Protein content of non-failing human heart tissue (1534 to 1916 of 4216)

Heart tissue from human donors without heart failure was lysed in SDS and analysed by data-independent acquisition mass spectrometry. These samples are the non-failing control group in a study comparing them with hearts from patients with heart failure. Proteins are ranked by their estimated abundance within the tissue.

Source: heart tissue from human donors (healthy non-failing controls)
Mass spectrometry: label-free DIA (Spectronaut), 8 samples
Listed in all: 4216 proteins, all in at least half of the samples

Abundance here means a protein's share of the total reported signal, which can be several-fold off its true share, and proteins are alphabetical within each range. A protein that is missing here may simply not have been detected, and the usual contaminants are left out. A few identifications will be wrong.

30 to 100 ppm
2-oxoisovalerate dehydrogenase subunit beta, mitochondrial (BCKDHB); BolA-like protein 3 (BOLA3); Calmodulin-1 (CALM1/CALM2/CALM3); COX assembly mitochondrial protein 2 homolog (CMC2); Dynactin subunit 1 (DCTN1); Persulfide dioxygenase ETHE1, mitochondrial (ETHE1); ATPase GET3 (GET3); Ribosome-releasing factor 2, mitochondrial (GFM2); Immunoglobulin heavy variable 6-1 (IGHV6-1); Large ribosomal subunit protein uL23m (MRPL23); Large ribosomal subunit protein bL27m (MRPL27); Small ribosomal subunit protein uS2m (MRPS2).
Pyruvate dehydrogenase phosphatase regulatory subunit, mitochondrial (PDPR); Phospholipase A-2-activating protein (PLAA); Mitochondrial dicarboxylate carrier (SLC25A10); Mitochondrial adenyl nucleotide antiporter SLC25A23 (SLC25A23); Signal peptidase complex subunit 2 (SPCS2); Syntaxin-7 (STX7); SUN domain-containing protein 2 (SUN2); TATA-binding protein-associated factor 2N (TAF15); Transmembrane emp24 domain-containing protein 2 (TMED2); Ubiquinol-cytochrome c reductase complex assembly factor 5 (UQCC5); von Willebrand factor A domain-containing protein 1 (VWA1).

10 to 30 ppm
Alanine--tRNA ligase, cytoplasmic (AARS1); 4-aminobutyrate aminotransferase, mitochondrial (ABAT); ATP-binding cassette sub-family B member 10, mitochondrial (ABCB10); Mitochondrial potassium channel ATP-binding subunit (ABCB8); ATP-binding cassette sub-family D member 3 (ABCD3); ATP-binding cassette sub-family E member 1 (ABCE1); Putative protein-lysine deacylase ABHD14B (ABHD14B); Phosphatidylserine lipase ABHD16A (ABHD16A); Medium-chain acyl-CoA ligase ACSF2, mitochondrial (ACSF2); Malonate--CoA ligase ACSF3, mitochondrial (ACSF3).
Acetyl-coenzyme A synthetase, cytoplasmic (ACSS2); Disintegrin and metalloproteinase domain-containing protein 10 (ADAM10); Adenylate cyclase type 5 (ADCY5); Alpha-adducin (ADD1); Gamma-adducin (ADD3); Adenosine kinase (ADK); Proteasomal ubiquitin receptor ADRM1 (ADRM1); Adenylosuccinate lyase (ADSL); 1-acyl-sn-glycerol-3-phosphate acyltransferase gamma (AGPAT3); Alpha-2-HS-glycoprotein (AHSG).
THO complex subunit 4 (ALYREF); AP-2 complex subunit alpha-1 (AP2A1); AP-3 complex subunit beta-1 (AP3B1); DNA repair nuclease/redox regulator APEX1 (APEX1); Apolipoprotein L2 (APOL2); Aquaporin-1 (AQP1); ADP-ribosylation factor GTPase-activating protein 3 (ARFGAP3); Rho GTPase-activating protein 1 (ARHGAP1); ADP-ribosylation factor-like protein 2 (ARL2); Armadillo repeat-containing protein 1 (ARMC1).
Probable bifunctional dTTP/UTP pyrophosphatase/methyltransferase protein (ASMTL); V-type proton ATPase subunit B, brain isoform (ATP6V1B2); V-type proton ATPase subunit G 1 (ATP6V1G1); ATP synthase mitochondrial F1 complex assembly factor 1 (ATPAF1); Small ribosomal subunit protein mS38 (AURKAIP1); B-cell receptor-associated protein 29 (BCAP29); Bcl-2-associated transcription factor 1 (BCLAF1); Carotenoid-cleaving dioxygenase, mitochondrial (BCO2); Serine hydrolase BPHL (BPHL); Complement C1q subcomponent subunit A (C1QA).
C4b-binding protein alpha chain (C4BPA); Complement component C8 beta chain (C8B); Complement component C8 gamma chain (C8G); UPF0598 protein C8orf82 (C8orf82); Calcyclin-binding protein (CACYBP); Cullin-associated NEDD8-dissociated protein 1 (CAND1); Caprin-1 (CAPRIN1); Coiled-coil domain-containing protein 127 (CCDC127); CCN family member 5 (CCN5); Hematopoietic progenitor cell antigen CD34 (CD34).
Membrane cofactor protein (CD46); CDP-diacylglycerol--inositol 3-phosphatidyltransferase (CDIPT); Protein CEBPZOS (CEBPZOS); Liver carboxylesterase 1 (CES1); Small ribosomal subunit protein mS37 (CHCHD1); Charged multivesicular body protein 1b (CHMP1B); Calcineurin B homologous protein 1 (CHP1); Chromatin target of PRMT1 protein (CHTOP); Mitochondrial disaggregase (CLPB); Clustered mitochondria protein homolog (CLUH).
Cardiomyopathy-associated protein 5 (CMYA5); 2',3'-cyclic-nucleotide 3'-phosphodiesterase (CNP); Collagen alpha-1(XIV) chain (COL14A1); Catechol O-methyltransferase (COMT); Coatomer subunit beta' (COPB2); COP9 signalosome complex subunit 3 (COPS3); Coenzyme Q-binding protein COQ10 homolog B, mitochondrial (COQ10B); Ubiquinone biosynthesis O-methyltransferase, mitochondrial (COQ3); Coronin-1C (CORO1C); Coronin-6 (CORO6).
Death domain-containing protein CRADD (CRADD); Lambda-crystallin homolog (CRYL1); Cold shock domain-containing protein E1 (CSDE1); Pro-cathepsin H (CTSH); Procathepsin L (CTSL); Cullin-1 (CUL1); Cullin-5 (CUL5); Cytochrome b5 type B (CYB5B); Small ribosomal subunit protein mS29 (DAP3); Dephospho-CoA kinase domain-containing protein (DCAKD).
Dynactin subunit 4 (DCTN4); N(G),N(G)-dimethylarginine dimethylaminohydrolase 1 (DDAH1); ATP-dependent RNA helicase DDX19A (DDX19A); Probable ATP-dependent RNA helicase DDX5 (DDX5); Probable ATP-dependent RNA helicase DDX6 (DDX6); Protein DEK (DEK); 7-dehydrocholesterol reductase (DHCR7); 2-oxoadipate dehydrogenase complex component E1 (DHTKD1); ATP-dependent RNA helicase A (DHX9); DnaJ homolog subfamily A member 4 (DNAJA4).
DnaJ homolog subfamily B member 6 (DNAJB6); Dynein light chain roadblock-type 1 (DYNLRB1); Eukaryotic translation initiation factor 2A (EIF2A); Eukaryotic translation initiation factor 2 subunit 2 (EIF2S2); Eukaryotic translation initiation factor 3 subunit B (EIF3B); Eukaryotic translation initiation factor 3 subunit E (EIF3E); Eukaryotic translation initiation factor 3 subunit H (EIF3H); Eukaryotic translation initiation factor 3 subunit J (EIF3J); Eukaryotic translation initiation factor 3 subunit K (EIF3K); Eukaryotic translation initiation factor 3 subunit L (EIF3L).
Eukaryotic initiation factor 4A-III (EIF4A3); Eukaryotic translation initiation factor 4 gamma 2 (EIF4G2); Eukaryotic translation initiation factor 4H (EIF4H); Eukaryotic translation initiation factor 6 (EIF6); ER membrane protein complex subunit 1 (EMC1); Gamma-enolase (ENO2); Band 4.1-like protein 2 (EPB41L2); Bifunctional epoxide hydrolase 2 (EPHX2); Endoplasmic reticulum aminopeptidase 1 (ERAP1); Endoplasmic reticulum-Golgi intermediate compartment protein 1 (ERGIC1).
Extended synaptotagmin-1 (ESYT1); Eukaryotic peptide chain release factor subunit 1 (ETF1); FAS-associated factor 1 (FAF1); Protein FAM98A (FAM98A); Phenylalanine--tRNA ligase alpha subunit (FARSA); rRNA 2'-O-methyltransferase fibrillarin (FBL); Adrenodoxin, mitochondrial (FDX1); NADPH:adrenodoxin oxidoreductase, mitochondrial (FDXR); Fibroblast growth factor 12 (FGF12); Bis(5'-adenosyl)-triphosphatase (FHIT).
Fat storage-inducing transmembrane protein 1 (FITM1); Peptidyl-prolyl cis-trans isomerase FKBP4 (FKBP4); Peptidyl-prolyl cis-trans isomerase FKBP5 (FKBP5); Peptidyl-prolyl cis-trans isomerase FKBP9 (FKBP9); Ketosamine-3-kinase (FN3KRP); Fibronectin type III and SPRY domain-containing protein 2 (FSD2); Far upstream element-binding protein 1 (FUBP1); Frataxin, mitochondrial (FXN); RNA-binding protein FXR2 (FXR2); Lysosomal alpha-glucosidase (GAA).
Galactokinase (GALK1); Glycine--tRNA ligase (GARS1); FAD-linked sulfhydryl oxidase ALR (GFER); Glycerol kinase (GK); Glia maturation factor beta (GMFB); Glucosamine-6-phosphate deaminase 1 (GNPDA1); Glycerol-3-phosphate dehydrogenase [NAD(+)], cytoplasmic (GPD1); Glycogen synthase kinase-3 beta (GSK3B); Eukaryotic peptide chain release factor GTP-binding subunit ERF3A (GSPT1); Glutathione synthetase (GSS).
Glutathione S-transferase theta-1 (GSTT1); Factor VII-activating protease (HABP2); Very-long-chain (3R)-3-hydroxyacyl-CoA dehydratase 1 (HACD1); 5'-deoxynucleotidase HDDC2 (HDDC2); Haloacid dehalogenase-like hydrolase domain-containing protein 3 (HDHD3); Vigilin (HDLBP); HLA class II histocompatibility antigen, DRB1 beta chain (HLA-DRB1); Hydroxymethylglutaryl-CoA synthase, mitochondrial (HMGCS2); Heterogeneous nuclear ribonucleoprotein H2 (HNRNPH2); Heterogeneous nuclear ribonucleoprotein U-like protein 1 (HNRNPUL1).
Iron-sulfur cluster co-chaperone protein HscB (HSCB); Inactive hydroxysteroid dehydrogenase-like protein 1 (HSDL1); Heat shock protein beta-3 (HSPB3); Hydrocephalus-inducing protein homolog (HYDIN); Hypoxia up-regulated protein 1 (HYOU1); Isoleucine--tRNA ligase, cytoplasmic (IARS1); Insulin-degrading enzyme (IDE); Cation-independent mannose-6-phosphate receptor (IGF2R); Immunoglobulin heavy variable 5-51 (IGHV5-51); Immunoglobulin kappa variable 1-5 (IGKV1-5).
Immunoglobulin kappa variable 2D-29 (IGKV2D-29/IGKV2-29); Immunoglobulin kappa variable 3D-15 (IGKV3D-15); Protein turtle homolog A (IGSF9); Interleukin enhancer-binding factor 2 (ILF2); Importin-7 (IPO7); Iron-sulfur cluster assembly 2 homolog, mitochondrial (ISCA2); Isochorismatase domain-containing protein 2 (ISOC2); Integrin alpha-1 (ITGA1); Integrin alpha-6 (ITGA6); Kinesin heavy chain isoform 5A (KIF5A).
Kinesin light chain 1 (KLC1); Kelch-like protein 31 (KLHL31); GTPase KRas (KRAS); Ragulator complex protein LAMTOR4 (LAMTOR4); Leucine--tRNA ligase, cytoplasmic (LARS1); Lysocardiolipin acyltransferase 1 (LCLAT1); Leucyl-cystinyl aminopeptidase (LNPEP); Lysophospholipid acyltransferase 5 (LPCAT3); Leucine-rich melanocyte differentiation-associated protein (LRMDA); U6 snRNA-associated Sm-like protein LSm6 (LSM6).
Lanosterol synthase (LSS); Cation-dependent mannose-6-phosphate receptor (M6PR); Core histone macro-H2A.2 (MACROH2A2); Alpha-mannosidase 2C1 (MAN2C1); Mesencephalic astrocyte-derived neurotrophic factor (MANF); MAP7 domain-containing protein 1 (MAP7D1); Mitogen-activated protein kinase 3 (MAPK3); MAP kinase-activated protein kinase 2 (MAPKAPK2); E3 ubiquitin-protein ligase MARCHF5 (MARCHF5); NADP-dependent malic enzyme (ME1).
NADP-dependent malic enzyme, mitochondrial (ME3); LRP chaperone MESD (MESD); Methionine aminopeptidase 2 (METAP2); Matrix Gla protein (MGP); Corrinoid adenosyltransferase MMAB (MMAB); Large ribosomal subunit protein uL1m (MRPL1); Large ribosomal subunit protein uL11m (MRPL11); Large ribosomal subunit protein bL12m (MRPL12); Large ribosomal subunit protein bL19m (MRPL19); Large ribosomal subunit protein mL43 (MRPL43).
Large ribosomal subunit protein mL50 (MRPL50); Large ribosomal subunit protein mL51 (MRPL51); Small ribosomal subunit protein uS14m (MRPS14); Small ribosomal subunit protein uS15m (MRPS15); Small ribosomal subunit protein uS17m (MRPS17); Small ribosomal subunit protein bS21m (MRPS21); Small ribosomal subunit protein mS22 (MRPS22); Small ribosomal subunit protein uS3m (MRPS24); Small ribosomal subunit protein mS27 (MRPS27); Small ribosomal subunit protein bS6m (MRPS6).
Small ribosomal subunit protein uS9m (MRPS9); Ribosome-recycling factor, mitochondrial (MRRF); Methylsterol monooxygenase 1 (MSMO1); Metallothionein-1X (MT1X); Translation initiation factor IF-2, mitochondrial (MTIF2); Mitochondrial transcription rescue factor 1 (MTRES1); Myosin light chain kinase, smooth muscle (MYLK); Nck-associated protein 1 (NCKAP1); NADH dehydrogenase [ubiquinone] 1 beta subcomplex subunit 2, mitochondrial (NDUFB2); Nucleoside diphosphate kinase A (NME1).
Glycylpeptide N-tetradecanoyltransferase 1 (NMT1); BOS complex subunit NOMO3 (NOMO3/NOMO2); Neuropilin-1 (NRP1); Acyl-coenzyme A diphosphatase NUDT19 (NUDT19); Diphosphoinositol polyphosphate phosphohydrolase 2 (NUDT4); Diphosphoinositol polyphosphate phosphohydrolase NUDT4B (NUDT4B); Oxidoreductase NAD-binding domain-containing protein 1 (OXNAD1); Platelet-activating factor acetylhydrolase IB subunit alpha2 (PAFAH1B2); Bifunctional phosphoribosylaminoimidazole carboxylase/phosphoribosylaminoimidazole succinocarboxamide synthetase (PAICS); 4'-phosphopantetheine phosphatase (PANK4).
Probable proline--tRNA ligase, mitochondrial (PARS2); Choline-phosphate cytidylyltransferase A (PCYT1A); [Pyruvate dehydrogenase (acetyl-transferring)] kinase isozyme 3, mitochondrial (PDK3); PGC-1 and ERR-induced regulator in muscle protein 1 (PERM1); Phosphorylase b kinase regulatory subunit alpha, liver isoform (PHKA2); Phosphorylase b kinase gamma catalytic chain, skeletal muscle/heart isoform (PHKG1); PITH domain-containing protein 1 (PITHD1); Phosphatidylinositol transfer protein beta isoform (PITPNB); Inactive phospholipase C-like protein 1 (PLCL1); NADPH--cytochrome P450 reductase (POR).
Protein phosphatase 1A (PPM1A); Protoporphyrinogen oxidase (PPOX); RelA-associated inhibitor (PPP1R13L); Protein phosphatase 1 regulatory subunit 7 (PPP1R7); cAMP-dependent protein kinase catalytic subunit beta (PRKACB); cAMP-dependent protein kinase type II-beta regulatory subunit (PRKAR2B); cGMP-dependent protein kinase 1 (PRKG1); Protein arginine N-methyltransferase 5 (PRMT5); Vitamin K-dependent protein S (PROS1); Phosphoribosyl pyrophosphate synthase-associated protein 2 (PRPSAP2).
26S proteasome regulatory subunit 10B (PSMC6); 26S proteasome non-ATPase regulatory subunit 13 (PSMD13); 26S proteasome non-ATPase regulatory subunit 14 (PSMD14); 26S proteasome non-ATPase regulatory subunit 8 (PSMD8); Prostaglandin reductase 3 (PTGR3); Parathymosin (PTMS); Transcriptional regulator protein Pur-beta (PURB); Poliovirus receptor (PVR); KH domain-containing RNA-binding protein QKI (QKI); Queuosine 5'-phosphate N-glycosylase/hydrolase (QNG1).
Ras-related protein Rab-13 (RAB13); Ras-related protein Rab-35 (RAB35); Ras-related protein Rab-4A (RAB4A); Ras-related protein Rab-5B (RAB5B); Ras-related protein Rab-6B (RAB6B); Ras-related protein Rab-8A (RAB8A); UV excision repair protein RAD23 homolog A (RAD23A); Ran-specific GTPase-activating protein (RANBP1); Ras-interacting protein 1 (RASIP1); Histone-binding protein RBBP4 (RBBP4).
Reticulocalbin-1 (RCN1); ATP-dependent DNA helicase Q1 (RECQL); Resistin (RETN); Rho-related GTP-binding protein RhoG (RHOG); Aminopeptidase B (RNPEP); RNA-binding protein RO60 (RO60); Ribose-5-phosphate isomerase (RPIA); Large ribosomal subunit protein uL3 (RPL3); Large ribosomal subunit protein P2 (RPLP2); Ribosomal protein eS27-like (RPS27L).
Ras-related GTP-binding protein C (RRAGC); Reticulon-4 (RTN4); Secretory carrier-associated membrane protein 3 (SCAMP3); Syntenin-1 (SDCBP); Protein transport protein Sec31A (SEC31A); Septin-9 (SEPTIN9); SERPINE1 mRNA-binding protein 1 (SERBP1); Pigment epithelium-derived factor (SERPINF1); Sideroflexin-4 (SFXN4); Adapter SH3BGRL (SH3BGRL).
Endophilin-B1 (SH3GLB1); SH3 domain-containing kinase-binding protein 1 (SH3KBP1); Smoothelin (SMTN); U1 small nuclear ribonucleoprotein 70 kDa (SNRNP70); Putative small nuclear ribonucleoprotein G-like protein 15 (SNRPGP15/SNRPG); Sorting nexin-5 (SNX5); SPARC-like protein 1 (SPARCL1); Spermatogenesis-associated protein 20 (SPATA20); Spondin-1 (SPON1); Sepiapterin reductase (SPR).
Sulfide:quinone oxidoreductase, mitochondrial (SQOR); Spermidine synthase (SRM); Signal recognition particle 14 kDa protein (SRP14); Translocon-associated protein subunit alpha (SSR1); Stathmin (STMN1); Striatin-3 (STRN3); Syntaxin-binding protein 1 (STXBP1); Syntaxin-binding protein 2 (STXBP2); Syntaxin-binding protein 6 (STXBP6); ATP-dependent RNA helicase SUPV3L1, mitochondrial (SUPV3L1).
Synaptojanin-2-binding protein (SYNJ2BP); Synaptophysin-like protein 1 (SYPL1); Tapasin (TAPBP); TAR DNA-binding protein 43 (TARDBP); Peroxynitrite isomerase THAP4 (THAP4); Nucleolysin TIAR (TIAL1); Mitochondrial import inner membrane translocase subunit TIM50 (TIMM50); Complex I assembly factor TIMMDC1, mitochondrial (TIMMDC1); TIP41-like protein (TIPRL); Tight junction protein 1 (TJP1).
Tight junction protein 2 (TJP2); Transmembrane emp24 domain-containing protein 4 (TMED4); Transmembrane protein 245 (TMEM245); Cell cycle control protein 50A (TMEM30A); Transmembrane protein 33 (TMEM33); Trimeric intracellular cation channel type B (TMEM38B); Transmembrane protein 47 (TMEM47); Transmembrane protein 74 (TMEM74); Thiol S-methyltransferase TMT1A (TMT1A); Thioredoxin-related transmembrane protein 2 (TMX2).
Protein disulfide-isomerase TMX3 (TMX3); Toll-interacting protein (TOLLIP); TOM1-like protein 2 (TOM1L2); Mitochondrial import receptor subunit TOM40 homolog (TOMM40); Tumor protein D54 (TPD52L2); Transcription intermediary factor 1-beta (TRIM28); Tripartite motif-containing protein 55 (TRIM55); tRNA methyltransferase 10 homolog C (TRMT10C); Tastin (TROAP); Tetratricopeptide repeat protein 1 (TTC1).
Beta-taxilin (TXLNB); Thioredoxin, mitochondrial (TXN2); SUMO-conjugating enzyme UBC9 (UBE2I); Ubiquitin-conjugating enzyme E2 K (UBE2K); Ubiquitin-conjugating enzyme E2 variant 2 (UBE2V2); E3 ubiquitin-protein ligase UBR3 (UBR3); Ubiquitin-fold modifier-conjugating enzyme 1 (UFC1); E3 UFM1-protein ligase 1 (UFL1); Ubiquitin-fold modifier 1 (UFM1); Ubiquinol-cytochrome c reductase complex assembly factor 2 (UQCC2).
General vesicular transport factor p115 (USO1); Utrophin (UTRN); Vesicle-associated membrane protein 2 (VAMP2); Vasodilator-stimulated phosphoprotein (VASP); Vacuolar protein sorting-associated protein 4A (VPS4A); Vacuolar protein sorting-associated protein VTA1 homolog (VTA1); Protein Wnt-6 (WNT6); Xaa-Pro aminopeptidase 1 (XPNPEP1); Tyrosine-protein kinase Yes (YES1); CAAX prenyl protease 1 homolog (ZMPSTE24).